# PFE1050w (Adenosylhomocysteinase) in Plasmodium falciparum

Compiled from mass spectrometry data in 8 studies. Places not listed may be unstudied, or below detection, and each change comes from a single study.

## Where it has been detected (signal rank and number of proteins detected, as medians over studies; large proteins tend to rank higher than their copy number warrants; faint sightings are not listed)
  asexual blood stage (Plasmodium falciparum with Homo sapiens) [rank 210 of 5900 (1 study)]
  cultured cells [rank 220 of 3500 (3 studies, 140 to 290)]
  ookinetes [rank 240 of 1400 (1 study)]
  stage V gametocytes [rank 340 of 2300 (1 study)]
  gametocytes [rank 450 of 3300 (2 studies, 260 to 640)]

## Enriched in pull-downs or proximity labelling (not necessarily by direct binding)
  clathrin heavy chain-GFP pull-down vs untagged wild-type control pull-down, in anti-GFP pull-downs from cytosol of Plasmodium falciparum 3D7-infected red blood cells: 14x (n=2)